== Ciprofloxacin-sensitive Staphylococcus aureus: A549 host-cell environment versus broth culture (rows 1–198 of 396) ==

A ciprofloxacin-sensitive Staphylococcus aureus strain was exposed to A549 human lung epithelial cells and compared with the same strain grown in tryptic soy broth. Whole-cell bacterial proteins were measured by label-free DIA. The host-cell setting also differs from broth in medium composition and aeration, so the comparison captures the whole environment.

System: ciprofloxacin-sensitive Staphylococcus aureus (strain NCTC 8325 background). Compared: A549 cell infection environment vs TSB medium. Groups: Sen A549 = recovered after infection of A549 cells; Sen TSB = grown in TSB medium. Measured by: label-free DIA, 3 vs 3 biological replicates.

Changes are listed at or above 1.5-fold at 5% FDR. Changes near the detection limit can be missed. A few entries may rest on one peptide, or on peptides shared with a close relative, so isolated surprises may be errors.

Of 1438 proteins compared, 207 were higher and 189 lower in “Sen A549” than in “Sen TSB”.

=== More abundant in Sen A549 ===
- Alcohol dehydrogenase (adh)  63-fold, 3/3 agree
- DUF1440 domain-containing protein (SAOUHSC_00146)  30-fold, 3/3 agree
- L-threonine dehydratase catabolic TdcB (tdcB)  20-fold, 3/3 agree
- Aldehyde-alcohol dehydrogenase (SAOUHSC_00113)  14-fold, 3/3 agree
- Amidophosphoribosyltransferase (purF)  14-fold, 3/3 agree
- Quaternary amine transport ATP-binding protein (SAOUHSC_02744)  14-fold, 3/3 agree
- Phosphoribosylformylglycinamidine synthase subunit PurS (purS)  13-fold, 3/3 agree
- N5-carboxyaminoimidazole ribonucleotide synthase (purK)  13-fold, 3/3 agree
- Alanine dehydrogenase 1 (ald1)  12-fold, 3/3 agree
- Phosphoribosylaminoimidazole-succinocarboxamide synthase (purC)  11-fold, 3/3 agree
- Phosphoribosylformylglycinamidine cyclo-ligase (purM)  10-fold, 3/3 agree
- DUF1641 domain-containing protein (SAOUHSC_02581)  10-fold, 3/3 agree
- Phosphoribosylformylglycinamidine synthase subunit PurQ (purQ)  10-fold, 3/3 agree
- N5-carboxyaminoimidazole ribonucleotide mutase (purE)  9.9-fold, 3/3 agree
- L-lactate permease (SAOUHSC_02648)  9.4-fold, 3/3 agree
- Bifunctional purine biosynthesis protein PurH (purH)  8.8-fold, 3/3 agree
- Assimilatory nitrite reductase [NAD(P)H], large subunit, putative (SAOUHSC_02684)  8.4-fold, 3/3 agree
- uroporphyrinogen-III C-methyltransferase (SAOUHSC_02682)  8.4-fold, 3/3 agree
- Phosphoribosylamine--glycine ligase (purD)  7.5-fold, 3/3 agree
- Sensor protein kinase HptS (hptS)  6.8-fold, 3/3 agree
- Aspartokinase (SAOUHSC_01319)  6.5-fold, 3/3 agree
- Uncharacterized protein (SAOUHSC_00363)  6-fold, 3/3 agree
- Phosphoribosylformylglycinamidine synthase subunit PurL (purL)  6-fold, 3/3 agree
- DoxX family protein (SAOUHSC_00716)  5.6-fold, 3/3 agree
- Lipoyl synthase (lipA)  5.4-fold, 3/3 agree
- Probable nitronate monooxygenase (SAOUHSC_00855)  5.4-fold, 3/3 agree
- Formate acetyltransferase (pflB)  5.1-fold, 3/3 agree
- Threonine--tRNA ligase (thrS)  4.9-fold, 3/3 agree
- Adenylosuccinate synthetase (purA)  4.9-fold, 3/3 agree
- L-lactate dehydrogenase 2 (ldh2)  4.7-fold, 3/3 agree
- DM13 domain-containing protein (SAOUHSC_00717)  4.7-fold, 3/3 agree
- Anaerobic ribonucleoside-triphosphate reductase, putative (SAOUHSC_02942)  4.7-fold, 3/3 agree
- MurR/RpiR family transcriptional regulator (SAOUHSC_02589)  4.6-fold, 3/3 agree
- Pyruvate carboxylase (SAOUHSC_01064)  4.4-fold, 3/3 agree
- Oxygen-dependent choline dehydrogenase (betA)  4.3-fold, 3/3 agree
- Amino acid permease (SAOUHSC_01450)  4.2-fold, 3/3 agree
- Putative antiporter subunit mnhA2 (mnhA2)  4.2-fold, 3/3 agree
- Heme response regulator HssR (hssR)  4.2-fold, 3/3 agree
- Phosphoribosylglycinamide formyltransferase (purN)  4.2-fold, 3/3 agree
- Uncharacterized leukocidin-like protein 2 (SAOUHSC_02243)  4.2-fold, 3/3 agree
- 2,3-bisphosphoglycerate-dependent phosphoglycerate mutase (gpmA)  4-fold, 3/3 agree
- Arginine deiminase (arcA)  3.9-fold, 3/3 agree
- Ornithine carbamoyltransferase (argF)  3.8-fold, 3/3 agree
- Uncharacterized leukocidin-like protein 1 (SAOUHSC_02241)  3.7-fold, 3/3 agree
- ABC transmembrane type-1 domain-containing protein (SAOUHSC_00924)  3.4-fold, 3/3 agree
- Putative formate dehydrogenase SAOUHSC_02582 (SAOUHSC_02582)  3.3-fold, 3/3 agree
- DoxX family protein (SAOUHSC_00975)  3.3-fold, 3/3 agree
- L-lactate dehydrogenase 1 (ldh1)  3.3-fold, 3/3 agree
- Phosphonate ABC transporter, substrate-binding protein, putative (SAOUHSC_00105)  3.3-fold, 3/3 agree
- Diadenylate cyclase (dacA)  3.2-fold, 3/3 agree
- Ribulose-5-phosphate reductase 2 (tarJ')  3.1-fold, 3/3 agree
- GMP reductase (guaC)  3-fold, 3/3 agree
- Phosphoglycerate kinase (pgk)  3-fold, 3/3 agree
- histidine kinase (SAOUHSC_01981)  2.9-fold, 3/3 agree
- Staphylopine dehydrogenase CntM (SAOUHSC_02768)  2.9-fold, 3/3 agree
- Nitrate reductase, beta subunit (SAOUHSC_02680)  2.8-fold, 3/3 agree
- Dihydroorotate dehydrogenase (quinone) (SAOUHSC_02909)  2.8-fold, 3/3 agree
- Adenylosuccinate lyase (purB)  2.8-fold, 3/3 agree
- Sensor protein kinase WalK (SAOUHSC_01799)  2.8-fold, 3/3 agree
- Aminotransferase class V domain-containing protein (SAOUHSC_01832)  2.7-fold, 3/3 agree
- Gram-positive cocci surface proteins LPxTG domain-containing protein (SAOUHSC_00025)  2.7-fold, 3/3 agree
- Formate/nitrite transporter, putative (SAOUHSC_02687)  2.7-fold, 3/3 agree
- Deferrochelatase (SAOUHSC_00326)  2.7-fold, 3/3 agree
- GAF domain-containing protein (SAOUHSC_02677)  2.7-fold, 3/3 agree
- Energy-coupling factor transporter ATP-binding protein EcfA2 (ecfA2)  2.6-fold, 3/3 agree
- Diacetyl reductase [(S)-acetoin forming] (SAOUHSC_00086)  2.6-fold, 3/3 agree
- Deoxyribodipyrimidine photolyase, putative (SAOUHSC_00699)  2.5-fold, 3/3 agree
- Ribitol-5-phosphate cytidylyltransferase 2 (tarI')  2.5-fold, 3/3 agree
- Conserved hypothetical phage protein (SAOUHSC_02090)  2.5-fold, 3/3 agree
- Accessory gene regulator protein A (SAOUHSC_02265)  2.5-fold, 3/3 agree
- HTH-type transcriptional regulator SarR (sarR)  2.5-fold, 3/3 agree
- 5'-nucleotidase, lipoprotein e(P4) family (SAOUHSC_00284)  2.5-fold, 3/3 agree
- Teichoic acid ribitol-phosphate polymerase TarK (tarK)  2.4-fold, 3/3 agree
- Amino acid transporter, putative (SAOUHSC_02742)  2.4-fold, 3/3 agree
- Rhomboid family protein (SAOUHSC_01649)  2.4-fold, 3/3 agree
- Arginase (SAOUHSC_02409)  2.4-fold, 3/3 agree
- Molybdopterin-guanine dinucleotide biosynthesis protein MobB (SAOUHSC_02541)  2.4-fold, 3/3 agree
- DUF4064 domain-containing protein (SAOUHSC_01051)  2.3-fold, 3/3 agree
- Homoserine dehydrogenase (SAOUHSC_01320)  2.3-fold, 3/3 agree
- ABC transporter domain-containing protein (SAOUHSC_02820)  2.3-fold, 3/3 agree
- Threonylcarbamoyladenosine tRNA methylthiotransferase MtaB (SAOUHSC_01679)  2.3-fold, 3/3 agree
- Carboxylic ester hydrolase (SAOUHSC_02751)  2.3-fold, 3/3 agree
- PhoU domain-containing protein (SAOUHSC_00060)  2.3-fold, 3/3 agree
- NERD domain-containing protein (SAOUHSC_01317)  2.2-fold, 3/3 agree
- Molybdenum transport ATP-binding protein ModC, putative (SAOUHSC_02546)  2.2-fold, 3/3 agree
- Glyceraldehyde-3-phosphate dehydrogenase (SAOUHSC_00795)  2.2-fold, 3/3 agree
- Sodium, sulfate symporter, putative (SAOUHSC_03030)  2.2-fold, 3/3 agree
- Aspartate carbamoyltransferase catalytic subunit (pyrB)  2.2-fold, 3/3 agree
- Molybdenum ABC transporter, periplasmic molybdate-binding protein (SAOUHSC_02549)  2.2-fold, 3/3 agree
- NCS2 family permease (SAOUHSC_02516)  2.2-fold, 3/3 agree
- DUF393 domain-containing protein (SAOUHSC_02382)  2.2-fold, 3/3 agree
- Transcriptional regulatory protein HptR (hptR)  2.1-fold, 3/3 agree
- nitrate reductase (quinone) (SAOUHSC_02681)  2.1-fold, 3/3 agree
- Carbamoyl phosphate synthase large chain (carB)  2.1-fold, 3/3 agree
- Probable CtpA-like serine protease (SAOUHSC_01427)  2.1-fold, 3/3 agree
- ABC transporter, substrate-binding protein, putative (SAOUHSC_00634)  2.1-fold, 3/3 agree
- Ribose-5-phosphate isomerase A (rpiA)  2.1-fold, 3/3 agree
- Threonine synthase (SAOUHSC_01321)  2.1-fold, 3/3 agree

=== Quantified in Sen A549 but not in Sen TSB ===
- ATP-dependent dethiobiotin synthetase BioD (bioD)  3/3 replicates
- Respiratory nitrate reductase, delta subunit, putative (SAOUHSC_02679)  3/3 replicates
- Urease subunit beta (ureB)  3/3 replicates

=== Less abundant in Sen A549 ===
- Probable transglycosylase IsaA (isaA)  5.5-fold, 3/3 agree
- Co-chaperonin GroES (groES)  5.3-fold, 3/3 agree
- Heme oxygenase (staphylobilin-producing) 1 (isdG)  5.2-fold, 3/3 agree
- Peptide ABC transporter, ATP-binding protein, putative (SAOUHSC_00167)  4.9-fold, 2/2 agree
- Alanine racemase N-terminal domain-containing protein (SAOUHSC_02433)  4.6-fold, 3/3 agree
- DNA-directed RNA polymerase subunit omega (rpoZ)  4.4-fold, 3/3 agree
- Adapter protein MecA (mecA)  4.3-fold, 3/3 agree
- Riboflavin biosynthesis protein RibBA (ribBA)  4.2-fold, 3/3 agree
- Heme oxygenase (staphylobilin-producing) 2 (isdI)  4.1-fold, 3/3 agree
- Bacilliredoxin SAOUHSC_01610 (SAOUHSC_01610)  4.1-fold, 2/2 agree
- Probable inorganic carbon transporter subunit DabA (dabA)  4-fold, 3/3 agree
- Putative long chain fatty acid-CoA ligase VraA (SAOUHSC_01846)  3.9-fold, 3/3 agree
- Large ribosomal subunit protein bL33A (rpmG1/rpmG2)  3.7-fold, 3/3 agree
- Imidazolonepropionase (hutI)  3.6-fold, 3/3 agree
- UPF0337 protein SAOUHSC_01730 (SAOUHSC_01730)  3.6-fold, 3/3 agree
- Large ribosomal subunit protein bL31B (rpmE2)  3.5-fold, 3/3 agree
- Processive diacylglycerol beta-glucosyltransferase (ugtP)  3.5-fold, 2/2 agree
- NYN domain-containing protein (SAOUHSC_00514)  3.5-fold, 3/3 agree
- Ribosomal RNA small subunit methyltransferase I (rsmI)  3.4-fold, 3/3 agree
- tRNA uridine(34) hydroxylase (trhO)  3.2-fold, 3/3 agree
- Beta-class phenol-soluble modulin (SAOUHSC_01135)  3.2-fold, 3/3 agree
- Global transcriptional regulator Spx (spx)  3.2-fold, 3/3 agree
- Transcriptional regulator, Fur, putative (SAOUHSC_01592)  3.1-fold, 3/3 agree
- Prephenate dehydratase (SAOUHSC_02135)  3.1-fold, 3/3 agree
- DUF2197 domain-containing protein (SAOUHSC_01060)  3.1-fold, 2/2 agree
- Superoxide dismutase [Mn] 1 (sodA)  3.1-fold, 3/3 agree
- NIF system FeS cluster assembly NifU N-terminal domain-containing protein (SAOUHSC_00850)  3-fold, 3/3 agree
- Anthranilate synthase component 1 (SAOUHSC_01366)  3-fold, 2/2 agree
- UPF0382 membrane protein SAOUHSC_00567 (SAOUHSC_00567)  3-fold, 2/2 agree
- Uncharacterized protein (SAOUHSC_01729)  3-fold, 3/3 agree
- Single-strand DNA-binding protein, putative (SAOUHSC_02071)  2.9-fold, 3/3 agree
- NETI motif-containing protein (SAOUHSC_02130)  2.9-fold, 2/2 agree
- NIF system FeS cluster assembly NifU C-terminal domain-containing protein (SAOUHSC_00873)  2.8-fold, 3/3 agree
- Uncharacterized protein (SAOUHSC_01264)  2.7-fold, 3/3 agree
- Segregation and condensation protein A (scpA)  2.7-fold, 3/3 agree
- UPF0435 protein SAOUHSC_02093 (SAOUHSC_02093)  2.7-fold, 3/3 agree
- Alkaline shock protein 23 (asp23)  2.7-fold, 3/3 agree
- Magnesium transporter CorA family protein (SAOUHSC_02660)  2.7-fold, 3/3 agree
- Fibronectin-binding protein A (fnbA)  2.7-fold, 3/3 agree
- N-((2S)-2-amino-2-carboxyethyl)-L-glutamate dehydrogenase (sbnB)  2.7-fold, 3/3 agree
- 6,7-dimethyl-8-ribityllumazine synthase (ribH)  2.6-fold, 3/3 agree
- Translation initiation factor IF-1 (infA)  2.5-fold, 3/3 agree
- Uncharacterized protein (SAOUHSC_02626)  2.5-fold, 2/2 agree
- Ribosomal silencing factor RsfS (rsfS)  2.5-fold, 3/3 agree
- Tagatose-6-phosphate kinase (SAOUHSC_00707)  2.5-fold, 3/3 agree
- Glutaryl-CoA dehydrogenase (SAOUHSC_00197)  2.5-fold, 3/3 agree
- L-cystine uptake protein TcyP (SAOUHSC_00367)  2.5-fold, 3/3 agree
- Large ribosomal subunit protein bL12 (rplL)  2.4-fold, 3/3 agree
- Uncharacterized protein (SAOUHSC_00686)  2.4-fold, 3/3 agree
- Chaperone protein DnaK (dnaK)  2.4-fold, 3/3 agree
- Biotin carboxyl carrier protein of acetyl-CoA carboxylase (SAOUHSC_01624)  2.4-fold, 3/3 agree
- Small ribosomal subunit protein bS6 (rpsF)  2.4-fold, 3/3 agree
- DUF5067 domain-containing protein (SAOUHSC_00808)  2.4-fold, 3/3 agree
- Cysteine synthase (SAOUHSC_00488)  2.4-fold, 3/3 agree
- UPF0337 protein SAOUHSC_00845 (SAOUHSC_00845)  2.3-fold, 3/3 agree
- Ribosome-recycling factor (frr)  2.3-fold, 3/3 agree
- Thioesterase domain-containing protein (SAOUHSC_00881)  2.3-fold, 2/2 agree
- 3-hexulose-6-phosphate synthase (SAOUHSC_00553)  2.3-fold, 3/3 agree
- HTH cro/C1-type domain-containing protein (SAOUHSC_00357)  2.3-fold, 3/3 agree
- Putative TrmH family tRNA/rRNA methyltransferase (SAOUHSC_00513)  2.3-fold, 3/3 agree
- Cold shock protein CspA (SAOUHSC_00819)  2.2-fold, 3/3 agree
- Iron compound ABC transporter, ATP-binding protein (SAOUHSC_00652)  2.2-fold, 3/3 agree
- Ferritin/DPS domain-containing protein (SAOUHSC_02381)  2.2-fold, 3/3 agree
- Cold shock protein CspA (cspA)  2.2-fold, 3/3 agree
- Protein from nitrogen regulatory protein P-II (GLNB) family (SAOUHSC_00452)  2.1-fold, 3/3 agree
- DUF1934 family protein (SAOUHSC_00610)  2.1-fold, 3/3 agree
- DUF1398 domain-containing protein (SAOUHSC_00330)  2.1-fold, 2/2 agree
- HTH deoR-type domain-containing protein (SAOUHSC_00706)  2.1-fold, 3/3 agree
- YwdI family protein (SAOUHSC_00565)  2.1-fold, 2/2 agree
- UPF0291 protein SAOUHSC_01336 (SAOUHSC_01336)  2.1-fold, 3/3 agree
- UPF0457 protein SAOUHSC_02425 (SAOUHSC_02425)  2.1-fold, 3/3 agree
- Uncharacterized protein (SAOUHSC_00972)  2.1-fold, 3/3 agree
- cysteine synthase (SAOUHSC_00421)  2.1-fold, 3/3 agree
- Alkyl hydroperoxide reductase C (ahpC)  2.1-fold, 3/3 agree
- GTP 3',8-cyclase (moaA)  2.1-fold, 3/3 agree
- Chaperone protein ClpB (clpB)  2-fold, 3/3 agree
- Fe-S cluster assembly protein SufD (SAOUHSC_00848)  2-fold, 3/3 agree
- L-aspartate--L-methionine ligase (SAOUHSC_02373)  2-fold, 3/3 agree
- Adenylate kinase (adk)  2-fold, 3/3 agree
- Zinc metallopeptidase (SAOUHSC_01477)  2-fold, 3/3 agree
- Large ribosomal subunit protein uL10 (rplJ)  2-fold, 3/3 agree
- dITP/XTP pyrophosphatase (SAOUHSC_01107)  2-fold, 3/3 agree
- 33 kDa chaperonin (hslO)  2-fold, 3/3 agree
- YpoC-like domain-containing protein (SAOUHSC_01468)  2-fold, 3/3 agree
- Deoxyribose-phosphate aldolase (deoC)  2-fold, 3/3 agree
- Cell cycle protein GpsB (gpsB)  2-fold, 3/3 agree
- Peptide deformylase (def)  1.9-fold, 3/3 agree
- Staphylococcal secretory antigen ssaA2 (ssaA2)  1.9-fold, 3/3 agree
- ABC transporter, ATP-binding protein, putative (SAOUHSC_00847)  1.9-fold, 3/3 agree
- DUF4242 domain-containing protein (SAOUHSC_00135)  1.9-fold, 3/3 agree
- enoyl-CoA hydratase (SAOUHSC_00196)  1.9-fold, 3/3 agree
- Protein GrpE (grpE)  1.9-fold, 3/3 agree
- Uncharacterized protein SAOUHSC_01413 (SAOUHSC_01413)  1.9-fold, 3/3 agree
- Integral membrane protein (SAOUHSC_02814)  1.9-fold, 3/3 agree
- Iron-regulated surface determinant protein B (isdB)  1.9-fold, 3/3 agree
- Large ribosomal subunit protein uL11 (rplK)  1.9-fold, 3/3 agree
- Putative aldehyde dehydrogenase (SAOUHSC_02363)  1.9-fold, 3/3 agree

Alcohol dehydrogenase, catabolic threonine dehydratase, aldehyde-alcohol dehydrogenase and the purine synthesis pathway rise sharply, consistent with fermentative growth where purines are scarce. The chaperones GroES, DnaK and GrpE, manganese superoxide dismutase and the heme oxygenases IsdG and IsdI are lower.